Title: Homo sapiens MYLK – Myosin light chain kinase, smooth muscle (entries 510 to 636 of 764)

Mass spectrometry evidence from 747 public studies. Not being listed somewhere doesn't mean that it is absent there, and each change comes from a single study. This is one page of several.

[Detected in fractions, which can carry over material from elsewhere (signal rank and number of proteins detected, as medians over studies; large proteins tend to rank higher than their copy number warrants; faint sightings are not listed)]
* glioblastoma cells, mitochondria-associated membranes — rank 1700 of 7500 (1 study)
* A549 cells, early endosomes (Homo sapiens with Influenza A virus) — rank 2000 of 7400 (1 study)

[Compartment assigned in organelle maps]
* dense cytosol — MRC-5 cells, fibroblasts

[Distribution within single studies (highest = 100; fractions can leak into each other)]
* central nervous system cancer cell lines 100, kidney cancer cell lines 65, biliary tract cancer cell lines 64, liver cancer cell lines 38, down to stomach cancer cell lines 9
* hCMEC/D3 cells plasma membrane 100, hCMEC/D3 cells crude membranes 49, HBMEC/ciB cells plasma membrane 20, HBMEC/ciB cells crude membranes 13
* CAL-51 cells 100, HCC1143 cells 70, MDA-MB-157 cells 45, HCC38 cells 40, down to MCF7 cells 17
* MDA-MB-231 cells 100, HCC2157 cells 71, MDA-MB-468 cells 67, SUM185PE cells 53, down to BT-549 cells 45
* hepatic stellate cells 100, hepatocytes 96, liver sinusoidal endothelial cells 5, Kupffer cells 4
* foreskin fibroblasts 100, embryoid bodies 13, induced pluripotent stem cells 9
* foreskin fibroblasts 100, embryoid bodies 31, embryonic stem cells 23
* foreskin fibroblasts 100, embryoid bodies 32, embryonic stem cells 19
* Caki-1 cells 100, A-498 cells 7, ACHN cells 6
* BV-173 cells cell surface 100, KOPN-8 cells cell surface 79, RS4;11 cells cell surface 77, SEM cells cell surface 58
* HEL92.1.7 cells 100, Kasumi-1 cells 41, MOLM-13 cells 41, KG-1a cells 40, down to SD-1 cells 11
* RPMI-7951 cells 100, SK-MEL-3 cells 9, SH-4 cells 8, SK-MEL-1 cells 7, down to A375 cells 3
* NALM-6 cells 100, Kasumi-9 cells 96, HAL-01 cells 92, 697 cells 91, down to COG-LL-332h cells 8
* P30-OHKUBO cells 100, Kasumi-9 cells 87, HAL-01 cells 81, NALM-6 cells 74, down to TALL-104 cells 14
* TT cells 100, KYSE-270 cells 94, COR-L24 cells 38, SU.86.86 cells 28
* foreskin fibroblasts 100, 2102Ep cells 7, embryonic stem cells 1
* fibroblastic foci 100, mature scar 80, lung alveoli 41
* white adipose tissue 100, stromal vascular fraction 92, adipocytes 32
* RPE1 cells 100, U2OS cells 8, HEK293T cells 2, HCT116 cells 2
* SNU-387 cells 100, PH5CH hepatocytes 44, HepG2 cells 35, Hep3B cells 34, down to HuH-6 cells 6
* AsPC-1 cells 100, SW1990 cells 34, HPAC cells 7, Panc 10.05 cells 4, down to MIA PaCa-2 cells 3
* GAMG cells 100, A549 cells 15, U2OS cells 6, HepG2 cells 4, down to MCF7 cells 1
* SNU-387 cells 100, PH5CH-LTm cells 67, PH5CH cells 44, PH5CM-LTb1 cells 39, down to Huh-6 cells 6
* GIN28 cells 100, GIN31 cells 86, astrocytes 69, GIN8 cells 32
* GIN28 cells membranes 100, GIN31 cells membranes 77, astrocytes membranes 65, GIN8 cells membranes 30
* pancreatic stellate cells 100, PANC-1 and stellate cell co-culture 14
* KURAMOCHI cells 100, JHOC-5 cells 75, SK-OV-3 cells 37, ES-2 cells 30, down to OVSAHO cells 15
* gastric tumor stroma 100, gastric tumor tissue 31, gastric tumor tissue immune cells 12
* fractions of neural stem cells: nucleus 100, whole 32, cytosol 25
* fractions of aorta: anion exchange early peak 100, anion exchange late peak 55, whole extract 28
* fractions of MDA-MB-231 cells: large extracellular vesicles 100, small extracellular vesicles 32, motile vesicles 31, blebbisomes 28

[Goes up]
* 6 Gy irradiation (48 h) vs untreated, in PBRM1 knockout cells, in human 1BR3-hTERT immortalized fibroblasts: 1.8x (n=2)
* ITM2B knockdown vs control, in migrasomes purified from human 786-O renal carcinoma cells: 1.6x (n=3)
* vemurafenib (24 h) vs untreated, in human A375 melanoma cells: 1.6x (n=3)
* osteogenic induction for 14 days vs growth medium (day 0), mock control cells, in human ASC/TERT1 adipose-derived mesenchymal stem cells carrying an empty vector: 3.4x (n=3)
* osteogenic induction for 14 days vs growth medium (day 0), control shRNA cells, in human ASC/TERT1 adipose-derived mesenchymal stem cells carrying a control shRNA vector: 6.4x (n=3)
* activated platelet-rich plasma vs platelet-poor plasma, in blood plasma fractions of elderly patients after depletion of abundant proteins: 4.9x (n=32)
* embryoid body differentiation vs undifferentiated stem cells, in embryoid bodies differentiated from human H9 embryonic stem cells vs human H9 embryonic stem cells: 1.3x (n=3)
* embryoid body differentiation vs undifferentiated stem cells, in embryoid bodies differentiated from human HS980 embryonic stem cells vs human HS980 embryonic stem cells: 1.6x (n=3)
* YRDC knockdown vs control knockdown, both in high threonine medium, in human GSC456 glioblastoma stem cells: 1.3x (n=4)
* gefitinib-resistant HCC827/GR vs parental HCC827, in human HCC827 lung adenocarcinoma cells: 3.1x (n=3)
* ATP5F1B knockout vs wild type, in human HEK293 cells: 1.6x (n=3)
* MG132 vs DMSO in cysteine-free medium, in human HEK293T cells: 4x (n=4)
* MLN4924 vs DMSO in cysteine-free medium, in human HEK293T cells: 2.7x (n=4)
* miR-940 overexpression vs control pre-miR transfection, in human HT-1080 fibrosarcoma cells: 1.5x (n=4)
* ionizing radiation-induced senescence vs proliferating cells, in human hTERT RPE-1 retinal pigment epithelial cells: 2.2x (n=4)
* PRDX6 siRNA vs non-targeting siRNA, in senescent cells, in ionizing radiation-induced senescent human hTERT RPE-1 cells: 1.6x (n=8)
* replicative senescent vs proliferative, in NP-40-insoluble fraction of human IMR90 lung fibroblasts: 1.7x (n=4)
* replicative senescent vs proliferative, both ATP-supplemented, in NP-40-insoluble fraction of human IMR90 lung fibroblasts: 1.8x (n=4)
* replicative senescent vs proliferative, in NP-40-soluble fraction of human IMR90 lung fibroblasts: 2.1x (n=4)
* replicative senescent vs proliferative, both ATP-supplemented, in NP-40-soluble fraction of human IMR90 lung fibroblasts: 1.8x (n=4)
* replicative senescent vs proliferative, in total lysate of human IMR90 lung fibroblasts: 1.9x (n=4)
* serum starvation (0.01% FBS, 1 day) vs complete medium, in proliferative early-passage human IMR90 lung fibroblasts: 1.6x (n=3)
* replicative senescent vs proliferative cells, in human IMR90 lung fibroblasts: 1.7x (n=4)
* replicative senescence vs proliferative cells, in human IMR90 lung fibroblasts: 1.6x (n=4)
* replicative senescence vs proliferative, in human IMR90 lung fibroblasts: 1.6x (n=4)
* replicative senescence vs proliferative, both treated with 8 uM Bortezomib for 4 h, in human IMR90 lung fibroblasts: 1.6x (n=4)
* day 1 vs day 0 of neuronal differentiation, in H9 human embryonic stem cells differentiating into induced neurons by NGN2 induction: 2.9x (n=2)
* day 2 vs day 0 of neuronal differentiation, in H9 human embryonic stem cells differentiating into induced neurons by NGN2 induction: 6.4x (n=2)
* day 4 vs day 0 of neuronal differentiation, in H9 human embryonic stem cells differentiating into induced neurons by NGN2 induction: 3.1x (n=2)
* day 6 vs day 0 of neuronal differentiation, in H9 human embryonic stem cells differentiating into induced neurons by NGN2 induction: 2.2x (n=2); this study has 3 more such comparisons
* day 34 vs day 22 of differentiation, in kidney organoids differentiated from human induced pluripotent stem cells: 2.2x (n=3)
* TGF-β1 (72 h) vs untreated, in culture medium of human kidney PDGFRβ+ mesenchymal cells: 1.3x (n=3)
* TGF-β1 (96 h) vs untreated, in culture medium of human kidney PDGFRβ+ mesenchymal cells: 1.3x (n=3)
* severe alcohol-related hepatitis vs healthy liver, in RIPA-soluble protein fraction of human liver tissue: 2.3x (n=11)
* alcohol-related cirrhosis vs healthy liver, in RIPA-soluble protein fraction of human liver tissue: 2.5x (n=11)
* palbociclib (7 days) vs DMSO, in serum-containing medium, in human MDA-MB-231 breast cancer cells: 1.6x (n=2)
* palbociclib (7 days) vs DMSO, serum-free medium for the last 24 h, in human MDA-MB-231 breast cancer cells: 1.5x (n=3)
* CPYPP (10 µM, 24 h) vs untreated, in human MDA-MB-435 cells: 1.6x (n=2)
* EZH2 inhibitor vs DMSO, in human OCI-Ly18 diffuse large B cell lymphoma cells: 2.1x (n=4)
* DOT1L inhibitor plus EZH2 inhibitor vs DMSO, in human OCI-Ly18 diffuse large B cell lymphoma cells: 3.2x (n=4)
* RMC-7977 (168 h) vs DMSO, in human PANC-1 pancreatic cancer cells: quantified only in RASi 168 h (n=3)
* pancreatic ductal adenocarcinoma vs normal, in formalin-fixed paraffin-embedded pancreas tissue from people: 3x (n=9)
* compound T (48 h) vs DMSO, in human PC3 cells: 3.7x (n=3)
* signet ring carcinoma cells vs non-cancerous epithelial cells, in laser-microdissected cells from formalin-fixed prostate tissue of a patient with signet ring cell carcinoma: 1.9x (n=3)
* FT671 vs DMSO, undifferentiated, in human SH-SY5Y neuroblastoma cells: 1.6x (n=3)
* leiomyosarcoma vs undifferentiated pleomorphic sarcoma, in formalin-fixed paraffin-embedded soft tissue sarcoma tumours from patients: 39x (n=10)
* postoperative leakage vs no leakage, day 3 after surgery, in postoperative abdominal drain fluid from patients after pancreatic surgery: 1.9x (n=14)
* GPX1 shRNA knockdown vs non-targeting control shRNA, in human T-5H-FC#1 myxoid liposarcoma model cells transduced with lentiviral shRNA, grown as adherent monolayer cultures: 1.6x (n=3)
* semantic dementia vs non-demented controls, in laser-microdissected grey matter of temporal cortex from human post-mortem brain: 2.1x (n=22)
* temozolomide for 10 days vs untreated, in human U251 glioblastoma cells under continuous temozolomide treatment: 1.6x (n=5)
* temozolomide for 13 days vs untreated, in human U251 glioblastoma cells under continuous temozolomide treatment: 1.7x (n=5)
* temozolomide for 21 days vs untreated, in human U251 glioblastoma cells under continuous temozolomide treatment: 2.2x (n=5)
* aging vs control, in human WI-38 fibroblast cells: 1.9x

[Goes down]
* adrenocortical tumour vs normal adrenal tissue, in adrenal gland tissue from children: 5.6x (n=32)
* Crohn's disease affected area vs control, in ascending colon biopsies from pediatric patients: 1.8x (n=32)
* SARS-CoV-2 infection vs mock, in primary human brain astrocytes cultured from healthy cortical tissue: 1.4x (n=3)
* triple-negative breast tumor vs matched adjacent non-tumor tissue, in surgically resected breast tissue from patients with triple-negative breast cancer: 1.7x (n=9)
* colon tumour vs non-tumour mucosa, in extracellular vesicles isolated from the interstitium of human colon tissue: 2.1x (n=10)
* primary colorectal cancer tumour vs normal colon tissue, in formalin-fixed paraffin-embedded tissue from colorectal cancer patients: 2.4x (n=16)
* colorectal cancer tumor vs adjacent normal tissue, in colon tissue from colorectal cancer patients: 2.7x (n=45)
* colorectal adenocarcinoma vs matched benign colonic mucosa, in colorectal adenocarcinoma tissue of colorectal cancer patients vs colonic mucosa of colorectal cancer patients: 2.4x (n=15)
* cortical organoids (IDMA medium) vs undifferentiated iPSCs, in 10-week cortical organoids differentiated from human induced pluripotent stem cells vs human induced pluripotent stem cells (UCLiOO017-A-1 line): quantified only in iPSC (n=3)
* everolimus vs DMSO, in CT5-3hTERT cancer-associated fibroblast spheroids: 1.6x (n=3)
* omipalisib vs DMSO, in CT5-3hTERT cancer-associated fibroblast spheroids: 2x (n=3)
* 14 days of differentiation (PBS) vs undifferentiated, in human neural stem cells differentiated in culture for 14 days vs human neural stem cells in culture: 1.5x (n=3)
* 30 days of differentiation vs undifferentiated stem cells, in human neocortex-derived neuroepithelial stem cell cultures: 2.7x (n=3)
* 60 days of differentiation vs undifferentiated stem cells, in human neocortex-derived neuroepithelial stem cell cultures: 2.6x (n=3)
* 90 days of differentiation vs undifferentiated stem cells, in human neocortex-derived neuroepithelial stem cell cultures: 3.4x (n=3)
* 120 days of differentiation vs undifferentiated stem cells, in human neocortex-derived neuroepithelial stem cell cultures: 4.1x (n=2)
* HA-tagged Orf9b expression vs mock, in wild-type cells, in human HEK293 cells grown on galactose medium: quantified only in WT mock (n=4)
* HCMV infection (48 h) vs mock, in wild-type cells, in human HFF-1 foreskin fibroblasts: 2.1x (n=4)
* HCMV infection (72 h) vs mock, in wild-type cells, in human HFF-1 foreskin fibroblasts: 3.2x (n=4)
* HCMV infection (48 h) vs mock, in ZAP knockout cells, in human HFF-1 foreskin fibroblasts: 2.1x (n=4)
* HCMV infection (72 h) vs mock, in ZAP knockout cells, in human HFF-1 foreskin fibroblasts: 3.4x (n=4)
* narciclasine (24 h) vs DMSO, in human HMC3 microglial cells: 1.5x (n=3)
* day 7 of neuronal induction vs undifferentiated iPSCs, in human iPSC-derived cells carrying doxycycline-inducible NGN2, cultured feeder-free: quantified only in iPSC (n=3)
* iPSC 201B7 vs parental dermal fibroblasts, in human induced pluripotent stem cells 201B7 vs human dermal fibroblasts HDF1388 in culture: 10x (n=3)
* aneurysm tissue without thrombus vs control aorta, in infrarenal abdominal aorta tissue from human adults: 3.6x (n=5)
* day 7 of differentiation vs day 0 iPSCs, in human Ff-I01 iPSCs differentiated into hepatocyte-like cells in 2D culture: 1.3x (n=3)
* day 11 of differentiation vs day 0 iPSCs, in human Ff-I01 iPSCs differentiated into hepatocyte-like cells in 2D culture: 1.5x (n=3)
* day 13 of differentiation vs day 0 iPSCs, in human Ff-I01 iPSCs differentiated into hepatocyte-like cells in 2D culture: 1.3x (n=3)
* day 17 of differentiation vs day 0 iPSCs, in human Ff-I01 iPSCs differentiated into hepatocyte-like cells in 2D culture: 2x (n=2)
* erdafitinib-resistant vs parental, in human JMSU1 bladder cancer cells: 2.1x (n=3)
* differentiation day 3 (72 h) vs proliferating myoblasts (day -1), in immortalized human KM155C25 skeletal muscle satellite cells: 1.3x (n=3)
* hepatocellular carcinoma tumor vs adjacent non-tumor tissue, in liver tissue from patients with hepatocellular carcinoma: 1.6x (n=124)
* hepatocellular carcinoma tumor vs matched adjacent non-tumor tissue, in liver tissue of hepatocellular carcinoma patients: 1.9x (n=8)
* liver metastasis vs normal adjacent colon mucosa, in liver tissue of patients with metastatic colorectal cancer vs colon tissue of patients with metastatic colorectal cancer: 5.6x (n=4)
* 10 nM R1881 vs ethanol vehicle, in human LNCaP cells grown in charcoal-stripped serum medium: quantified only in vehicle (n=3)
* lung tumor vs normal tumor-adjacent tissue, in lung tissue of non-small cell lung cancer patients: 1.8x (n=25)
* large cell neuroendocrine carcinoma vs adenocarcinoma, in early-stage non-small cell lung cancer tumours: 1.3x (n=10)
* TGF-β1 vs untreated, in human LX-2 hepatic stellate cell line lysates: 1.6x (n=6)
* IGF1 supplementation vs none, day 3 of differentiation, in primary human myotubes differentiated in culture from skeletal muscle myoblasts in serum-free medium: 1.8x (n=4)
* IGF1 supplementation vs none, day 5 of differentiation, in primary human myotubes differentiated in culture from skeletal muscle myoblasts in serum-free medium: 1.8x (n=4)